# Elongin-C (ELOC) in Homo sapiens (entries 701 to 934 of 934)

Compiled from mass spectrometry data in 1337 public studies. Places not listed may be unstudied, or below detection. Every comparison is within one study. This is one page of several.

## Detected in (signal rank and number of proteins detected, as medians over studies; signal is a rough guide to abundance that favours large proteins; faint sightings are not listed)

CaOV3 cells; rank 2200 of 5000 (1 study)
MRC-5 cells (Homo sapiens with Simian adenovirus Y25 with Severe acute respiratory syndrome coronavirus 2); rank 2400 of 5900 (1 study)
BT12 cells; rank 1500 of 2400 (1 study)
UPMM3 cells; rank 1800 of 3200 (1 study)
temporal cortex; rank 2200 of 4800 (2 studies, 1900 to 2500)
RD cells (Homo sapiens with Enterovirus A71); rank 1600 of 2600 (1 study)
thrombus; rank 1500 of 2300 (1 study)
PC-3 and PC-3M cells; rank 1600 of 2600 (1 study)
BT-549 cells; rank 2500 of 5900 (4 studies, 860 to 3500)
monocytes (Homo sapiens with Zika virus); rank 1700 of 2800 (1 study)
HSC-6 cells; rank 1800 of 3200 (1 study)
exocrine pancreas parenchyma; rank 2500 of 5900 (1 study)
bronchoalveolar lavage fluid; rank 2200 of 4600 (1 study)
KM12 cells; rank 2400 of 5500 (2 studies, 2100 to 2700)
adrenal gland; rank 2700 of 6900 (2 studies, 2300 to 3200)
kidney cortex; rank 2200 of 4600 (2 studies, 1700 to 2700)
meninges; rank 1700 of 2800 (2 studies, 1500 to 2000)
CD34+ bone marrow cells; rank 2100 of 4100 (1 study)
OVSAHO cells; rank 2300 of 5000 (1 study)
CD4+ T cells; rank 2900 of 7700 (3 studies, 1500 to 2900)
mitral valve; rank 1800 of 3000 (1 study)
UPMM2 cells; rank 1800 of 3000 (1 study)
Ewing sarcoma xenograft tumors (Homo sapiens with Mus musculus); rank 2500 of 5600 (1 study)
fibroblasts (Homo sapiens with Human betaherpesvirus 5); rank 2800 of 6900 (1 study)
spleen; rank 1900 of 3200 (1 study)
patient-derived tumoroids; rank 2700 of 6600 (1 study)
colorectal adenoma; rank 2400 of 5200 (2 studies, 2300 to 2600)
pancreatic duct-like organoids; rank 2200 of 4200 (1 study)
temporal lobe; rank 2100 of 3800 (1 study)
SGBS preadipocytes; rank 1700 of 2600 (1 study)
WI-38 cells; rank 1700 of 2500 (1 study)
CD8+ CAR-T cells; rank 2700 of 6400 (1 study)
colon goblet cells; rank 2800 of 6800 (1 study)
K029A cells; rank 2800 of 6600 (1 study)
RERF-LC-KJ cells; rank 2000 of 3300 (1 study)
honeycomb cyst airway; rank 2100 of 3500 (1 study)
brain organoids (Homo sapiens with Oropouche virus); rank 2500 of 5200 (1 study)
GSC456 glioblastoma stem cells; rank 2900 of 7000 (1 study)
breast; rank 2700 of 5900 (3 studies, 1000 to 3900)
occipital artery; rank 2300 of 4200 (1 study)
tumor; rank 2800 of 6200 (1 study)
N/TERT-1 keratinocytes; rank 3000 of 6900 (1 study)
T2 cells; rank 2500 of 4700 (1 study)
pleura; rank 2700 of 5500 (1 study)
rectal cancer; rank 2300 of 4000 (1 study)
intracellular in epithelial cells (Pseudomonas aeruginosa with Homo sapiens); rank 2400 of 4200 (1 study)
Tig120 fibroblasts; rank 2200 of 3500 (1 study)
peripheral blood mononuclear cells; rank 2900 of 6100 (4 studies, 360 to 3500)
parietal cortex; rank 2300 of 3700 (1 study)
transplanted colon organoids; rank 2600 of 4700 (1 study)
hematopoietic stem cells; rank 2200 of 3500 (1 study)
proximal tubular epithelial cells; rank 3000 of 6400 (1 study)
skull; rank 2700 of 5100 (1 study)
KM12C cells; rank 3100 of 6800 (1 study)
mesangial cells; rank 3200 of 6800 (1 study)
pancreatic stroma; rank 2900 of 5300 (1 study)
CD4+ CAR-T cells; rank 2800 of 5100 (1 study)
NIH:OVCAR-3 cells; rank 2800 of 4900 (1 study)
temporal artery; rank 2600 of 4200 (1 study)
MDA-MB-231-LM2 cells; rank 3100 of 5600 (1 study)
bladder cancer cell lines; rank 2900 of 4900 (1 study)
retinal pigment epithelium; rank 3500 of 7100 (1 study)
kidney tubulointerstitium; rank 3500 of 6800 (1 study)
exocrine pancreas; rank 3200 of 5800 (2 studies, 3100 to 3300)
embryoid bodies; rank 3600 of 7200 (1 study)
midbrain organoids; rank 3400 of 6300 (1 study)
iPSC-derived neural cells; rank 4000 of 8300 (1 study)
oral squamous cell carcinoma; rank 3000 of 4600 (1 study)
dentate gyrus; rank 3100 of 4900 (1 study)
fibroblasts (Homo sapiens with Murine respirovirus); rank 3800 of 7300 (1 study)
valve interstitial cells; rank 4000 of 7600 (1 study)
cultured breast cell line; rank 3800 of 6900 (1 study)
D283 Med cells; rank 4500 of 9600 (1 study)
trophectoderm-like cells; rank 4400 of 8600 (1 study)
thoracic aorta; rank 4000 of 6800 (1 study)
LM2 cells; rank 4700 of 7100 (1 study)

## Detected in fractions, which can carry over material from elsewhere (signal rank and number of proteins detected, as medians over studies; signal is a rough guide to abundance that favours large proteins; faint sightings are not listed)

IMR-90 cells, soluble fraction; rank 360 of 7100 (1 study)
MCF7 cells, cytosol; rank 140 of 810 (1 study)
Huh7 cells, polysomes (Homo sapiens with Zika virus); rank 160 of 960 (1 study)
MDA-MB-231 cells, cytosol; rank 370 of 4200 (1 study)
BEAS-2B cells, cytoplasm; rank 360 of 3800 (1 study)
NBL-S cells, plasma membrane; rank 460 of 4800 (1 study)
BLaER1 cells, chromatin; rank 480 of 4800 (1 study)
PANC-1 cells, culture medium; rank 390 of 2800 (1 study)
MIA PaCa-2 cells, soluble fraction; rank 350 of 2000 (1 study)
neuroblastoma xenograft, plasma membrane; rank 520 of 4300 (1 study)
monocyte-derived macrophages, culture medium; rank 240 of 930 (1 study)
SW480 cells, culture medium; rank 570 of 5100 (1 study)
iPSC-derived motor neurons, synaptosomes; rank 460 of 3300 (1 study)
MHCC97L cells, culture medium; rank 270 of 1100 (1 study)
WI-26 fibroblasts, culture medium; rank 360 of 2000 (1 study)
MHCC97L cells, extracellular vesicles; rank 310 of 1500 (1 study)
HEK293F cells, cytosol; rank 450 of 2900 (1 study)
16HBE14o- cells, microvesicles; rank 530 of 3800 (1 study)
myotubes, culture medium; rank 440 of 2500 (1 study)
frontal cortex, sarkosyl-insoluble fraction; rank 430 of 2100 (1 study)
LS1034 cells, culture medium; rank 700 of 5700 (1 study)
engineered vascular tissue, ECM-enriched extract (guanidine); rank 840 of 7800 (1 study)
engineered vascular tissue, soluble extract; rank 860 of 8100 (1 study)
HEK293 cells, Sarkosyl-soluble fraction; rank 550 of 3300 (1 study)
apoptotic bodies, extracellular vesicles; rank 460 of 2200 (1 study)
MDA-MB-231 cells, nucleus; rank 670 of 4600 (1 study)
SH-SY5Y cells, plasma membrane; rank 670 of 4600 (1 study)
pancreatic ductal adenocarcinoma cells, secretome; rank 550 of 3100 (1 study)
BxPC-3 cells, culture medium; rank 510 of 2600 (1 study)
HEK293T cells, gel filtration complex fractions; rank 400 of 1500 (1 study)
16HBE14o- cells, extracellular vesicles; rank 350 of 1200 (1 study)
MHCCLM3 cells, extracellular vesicles; rank 390 of 1500 (1 study)
HEK293 cells, soluble fraction; rank 700 of 4300 (1 study)
MDA-MB-231 cells, membranes; rank 710 of 4300 (1 study)
NLF cells, plasma membrane; rank 720 of 4300 (1 study)
breast cancer cell lines, culture medium; rank 420 of 1500 (1 study)
MIA PaCa-2 cells, culture medium; rank 560 of 2600 (2 studies, 510 to 620)
U937 cells, culture medium; rank 520 of 2100 (1 study)
HBEC34-KT cells, culture medium; rank 800 of 5000 (1 study)
HEK293 cells, cytosol; rank 670 of 3500 (1 study)
MOLM-13 cells, mitochondria; rank 520 of 2100 (1 study)
HCT116 cells, culture medium; rank 570 of 2500 (1 study)
MDA-MB-231 cells, extracellular vesicles; rank 520 of 2000 (1 study)
HCT116 cells, cytoplasm; rank 660 of 3200 (1 study)
HS-5 cells, culture medium; rank 510 of 1900 (1 study)
fetal cortex cerebroids, cellular CHAPS-soluble fraction; rank 620 of 2700 (1 study)
HEK293 cells, nucleoplasm; rank 760 of 4000 (1 study)
pancreatic stellate cells, culture medium; rank 550 of 2100 (1 study)
HL-60 cells, nucleus; rank 530 of 1900 (1 study)
angular gyrus, sarkosyl-insoluble fraction; rank 1100 of 7500 (1 study)
MEG-01 cells, secretome; rank 610 of 2300 (1 study)
seminal plasma, extracellular vesicles; rank 590 of 2200 (1 study)
H1299 cells, nuclear inclusions; rank 740 of 3300 (1 study)
NGP cells, plasma membrane; rank 950 of 5500 (1 study)
16HBE14o- cells, microvesicles (Homo sapiens with Mycobacteroides abscessus); rank 870 of 4500 (1 study)
SK-N-AS cells, plasma membrane; rank 880 of 4400 (1 study)
BEAS-2B cells, nucleus; rank 790 of 3600 (1 study)
SK-N-BE(2)-C cells, plasma membrane; rank 960 of 4900 (1 study)
HCT116 cells, nucleus; rank 830 of 3500 (1 study)
NB-EBC1 cells, plasma membrane; rank 1000 of 5000 (1 study)
RPMI 8226 cells, cell surface; rank 840 of 3400 (1 study)
Expi293F cells, extracellular vesicles; rank 790 of 2900 (1 study)
L363 cells, cell surface; rank 800 of 3000 (1 study)
HEK293F cells, cytoplasm; rank 1100 of 5700 (1 study)
Jurkat cells, extracellular vesicles; rank 1000 of 4600 (1 study)
IMR-5 cells, plasma membrane; rank 1000 of 4500 (1 study)
HNSCC cell lines, culture medium; rank 840 of 3000 (1 study)
iPSC-derived astrocytes, extracellular vesicles; rank 930 of 3600 (1 study)
fetal cortex cerebroids, soluble ECM fraction; rank 840 of 2800 (1 study)
retina, lysis buffer extract; rank 1100 of 4400 (1 study)
AMO-1 cells, cell surface; rank 970 of 3300 (2 studies, 920 to 1000)
fibroblasts, cytosol (Homo sapiens with Murine respirovirus); rank 1300 of 5900 (1 study)
iPSC-derived astrocytes, extracellular vesicles (Homo sapiens with JC polyomavirus); rank 1000 of 3600 (1 study)
fibroblasts, cytosol; rank 1300 of 6100 (1 study)
IMR-90 cells, insoluble fraction; rank 1500 of 7300 (1 study)
naive pluripotent stem cells, chromatin; rank 1400 of 5600 (1 study)
LAPC-4 cells, extracellular vesicles; rank 1400 of 5600 (1 study)
foreskin fibroblasts, cytoplasm; rank 1400 of 5900 (1 study)
A549 cells, late endosomes (Homo sapiens with Influenza A virus); rank 1700 of 7200 (1 study)
A549 cells, early endosomes (Homo sapiens with Influenza A virus); rank 1700 of 7400 (1 study)
spinal cord, synaptoneurosomes; rank 1500 of 5500 (1 study)
HEK293T cells, microsomes; rank 1900 of 6400 (1 study)

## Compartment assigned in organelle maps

cytosol (UniProt gives nucleus); U2OS cells, NCI-H2009 cells, HFFF2 cells, SGBS adipocytes, SGBS preadipocytes, THP-1 cells, HaCaT cells, iPSC-CMs, A549 cells

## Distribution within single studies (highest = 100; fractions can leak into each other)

REH cells cell surface 100, TOM-1 cells cell surface 61, KOPN-8 cells cell surface 61, SEM cells cell surface 55, down to EBV B lymphoblastoid cells cell surface 34
Mono-Mac-6 cells 100, PLB-985 cells 93, THP-1 cells 90, PL-21 cells 79, down to Kasumi-1 cells 46
fractions of trophectoderm stem cells: whole 100, extracellular vesicles 57, nanovesicles 40
pelvis 100, vertebra 84, skull 46
HLE cells 100, PH5CH hepatocytes 97, SNU-387 cells 87, SNU-182 cells 67, down to HepG2 cells 36
MCF7 cells 100, NCI-H2030 cells 90, A431 cells 63, NCI-H1975 cells 61, down to Jurkat cells 41
SW1990 cells 100, PANC-1 cells 70, AsPC-1 cells 44, HPAC cells 41, down to MIA PaCa-2 cells 36
PH5CH-LTm cells 100, PH5CM-LTb1 cells 94, HLE cells 79, PH5CH cells 76, down to HepG2 cells 29
PANC-1 cells 100, PANC-1 and stellate cell co-culture 91, pancreatic stellate cells 45
KURAMOCHI cells 100, JHOC-5 cells 97, SK-OV-3 cells 92, IGROV1 cells 80, down to NIH:OVCAR-3 cells 40
reticulocytes 100, bone marrow reticulocytes 63, red blood cells 42

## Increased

PeS-9 (4 µM, 48 h) vs DMSO vehicle, in human 22Rv1 prostate cancer cells: 2× (n=3)
EBV infection (4 days) vs uninfected, in primary B cells isolated from human peripheral blood and cultured: 1.6× (n=3)
EBV infection (7 days) vs uninfected, in primary B cells isolated from human peripheral blood and cultured: 1.5× (n=3)
EBV infection (14 days) vs uninfected, in primary B cells isolated from human peripheral blood and cultured: 1.5× (n=3)
SARS-CoV-2 infection (24 h) vs mock, in human Calu-3 cells: 1.4× (n=3)
48 h after BCR stimulation vs before stimulation, in primary chronic lymphocytic leukemia B cells from peripheral blood of patients, cultured ex vivo: 1.7× (n=6)
96 h after BCR stimulation vs before stimulation, in primary chronic lymphocytic leukemia B cells from peripheral blood of patients, cultured ex vivo: 2.6× (n=6)
CSC-enriched spheroids in serum-free 3D culture vs adherent parental cells in serum-containing medium, in human HCT116 colorectal cancer cells: 2.5× (n=3)
heat shock vs control, in crude chromatin fraction of human HEK293 cells: 2× (n=3)
heat shock followed by recovery vs control, in crude chromatin fraction of human HEK293 cells: 2.1× (n=3)
Httex1 72Q-GFP vs GFP alone, in urea-soluble insoluble fraction of human HEK293 cells transfected with huntingtin exon 1 constructs: 3.6× (n=3)
MLN4924 vs DMSO in cysteine-free medium, in human HEK293T cells: 1.5× (n=4)
Inflachromene (5 days) vs untreated, in proliferative early-passage human IMR90 lung fibroblasts: 2.1× (n=3)
day 8 vs day 0 of neuronal differentiation, in H9 human embryonic stem cells differentiating into induced neurons by NGN2 induction: 1.3× (n=2)
day 10 vs day 0 of neuronal differentiation, in H9 human embryonic stem cells differentiating into induced neurons by NGN2 induction: 1.4× (n=2)
chromophobe renal cell carcinoma tumour vs adjacent healthy kidney tissue, in adjacent non-tumour kidney tissue from patients with chromophobe renal cell carcinoma: 1.6× (n=10)
RUNX1 depletion vs control, in RNA-crosslinked protein interphase (OOPS) from human KU812 cells: 1.9× (n=3)
lung adenocarcinoma vs matched adjacent normal lung, in surgically resected lung tissue from lung adenocarcinoma patients: 2.6× (n=22)
M2a vs M1 polarization, both in 2D culture, in human macrophages cultured on type I collagen: 3.2× (n=2)
formalin-fixed paraffin-embedded vs fresh frozen preservation, in WHO grade I meningioma tumour tissue from patients: 2.1× (n=8)
PMA vs untreated, in human MO3.13 oligodendroglial cell line: 1.6× (n=3)
48 h after enzymatic dissociation vs undissociated monolayer, in human induced pluripotent stem cell-derived retinal pigment epithelium monolayers: 1.5× (n=3)
RAD23B siRNA vs non-targeting control siRNA, in etoposide-induced senescent cells, in human WI-38 fibroblasts made senescent by etoposide treatment: 1.4× (n=4)

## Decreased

bone marrow (immature) reticulocytes vs circulating reticulocytes, in human bone marrow reticulocytes vs human circulating reticulocytes isolated from peripheral blood: 1.6× (n=4)
prototypic OROV BeAn infection vs mock, in brain organoids derived from human induced pluripotent stem cells: 2× (n=3)
novel reassortant OROV infection vs mock, in brain organoids derived from human induced pluripotent stem cells: 2.1× (n=3)
cerebral amyloid angiopathy vs non-demented controls (Braak 0-3), in frontal cortex tissue homogenates from human donors: 1.8× (n=5)
doxycycline-induced SPG7 E409Q vs uninduced (DMSO), in human HEK cells with inducible His-tagged SPG7: 1.7× (n=5)
ATP5PD knockout vs wild type, in human HEK293T cells: 1.5× (n=3)
day 11 vs day 7 of culture, in human hematopoietic stem cells cultured ex vivo: 2.6× (n=4)
day 7 vs day 0 of differentiation, in human imBMEP-A immortalized bone marrow erythroid progenitor cells: 1.6× (n=8)
iPSC-derived endothelial cells (day 21) vs undifferentiated iPSCs, in human iPSC-derived endothelial cells vs human induced pluripotent stem cells: 2.5× (n=3)
day 7 of neuronal differentiation vs undifferentiated iPSCs, in human KOLF2.1J iPSCs differentiated into neurons in culture: 1.9× (n=5)
day 28 of neuronal differentiation vs undifferentiated iPSCs, in human KOLF2.1J iPSCs differentiated into neurons in culture: 1.6× (n=5)
ATP6V1E1 knockdown vs non-targeting control, in lysosomes isolated by Lyso-IP from human K562 CRISPRi cells (total lysosomal extract): 1.3× (n=3)
cisplatin-induced drug-resistant cells vs parental, in single human PC3 prostate cancer cells: 1.5× (n=72)
erythrocytes vs circulating reticulocytes, in human erythrocytes isolated from peripheral blood vs human circulating reticulocytes isolated from peripheral blood: 2.4× (n=4)
CTCF degradation by IAA (48 h) vs untreated, in human SEM B-cell acute lymphoblastic leukemia cells carrying an auxin-inducible degron on CTCF: 1.4× (n=3)
ST8Sia2 siRNA silencing vs transfection reagent alone, both infected with T. cruzi, in human SH-SY5Y neuroblastoma cells infected with Trypanosoma cruzi: 1.7× (n=3)
retinoic acid in 10% FBS for 6 days vs undifferentiated, in human SH-SY5Y neuroblastoma cells: 1.5× (n=3)
temozolomide for 6 days vs untreated, in human U251 glioblastoma cells under continuous temozolomide treatment: 2.3× (n=5)

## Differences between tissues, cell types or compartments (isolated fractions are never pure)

embryonal carcinoma cells vs foreskin fibroblasts, in Homo sapiens: 1.5× higher (n=3)
primary adipocytes vs stromal vascular fraction, in Homo sapiens: 1.5× higher (n=7)
density fraction 4 (endo-lysosomal-enriched EVs) vs fraction 1 (plasma membrane-enriched EVs), in extracellular vesicles isolated by density gradient from postmortem brain tissue of individuals with Alzheimer's disease: 2.8× higher (n=8)
density fraction 8 vs fraction 1, in extracellular vesicles isolated by density gradient from postmortem brain tissue of individuals with Alzheimer's disease: 3.5× higher (n=5)
isolated cerebral vessels vs bulk cortical tissue, in cortical brain tissue of healthy adult humans: 7.4× lower (n=4)
nuclear vs cytoplasmic fraction, mock-infected, in Homo sapiens foreskin fibroblasts: 3.1× lower (n=3)
HBMEC/ciB vs hCMEC/D3 plasma membrane, in Homo sapiens plasma membrane: 1.6× higher (n=3)
microsomes vs cell lysate, in human HEK293T cells expressing cleavable epitope-tagged SEC61b: 1.4× lower (n=3)
HepG2 cells vs PH5CH hepatocytes, in Homo sapiens: 2.7× lower (n=3)
KURAMOCHI vs OVSAHO cells, in Homo sapiens: 1.8× higher (n=6)
KURAMOCHI vs NIHOVCAR3 cells, in Homo sapiens: 2.4× higher (n=6)
CD44-negative GLAST-negative oligodendrocyte-like cells vs CD44-positive GLAST-positive astrocyte-like cells, in sorted cells of the IDH1-mutant astrocytoma-derived line LGG275 after growth factor withdrawal: 2× lower (n=3)
nucleus vs whole cell input, in human neural stem cells: 1.6× lower (n=4)
nucleus vs cytosol, in human neural stem cells: 1.8× lower (n=4)
islets vs exocrine tissue, non-pregnant, in Homo sapiens: 1.8× higher (n=6)
PC3 vs 22RV1 cells, both vehicle controls in full medium, in Homo sapiens: 1.6× lower (n=2)
RKO cells vs iPSCs, in Homo sapiens: 1.5× higher (n=3)
fast-twitch vs slow-twitch fibers, before training, in Homo sapiens skeletal muscle fibers: 1.8× higher (n=5)
skull vs pelvis, in Homo sapiens: 2.1× lower (n=15)
skull vs vertebra, in Homo sapiens: 1.8× lower (n=15)
extruded nanovesicles vs whole cell lysate, in Homo sapiens trophectoderm stem cells: 2.8× lower (n=5)
extracellular vesicles vs whole cell lysate, in Homo sapiens trophectoderm stem cells: 1.6× lower (n=6)

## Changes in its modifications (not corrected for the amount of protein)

Y18 tyrosine phosphorylation (Q15369): CSK inhibitor (15 min) vs DMSO, in human TMD8 B-cell lymphoma cells: 1.6× lower (n=3)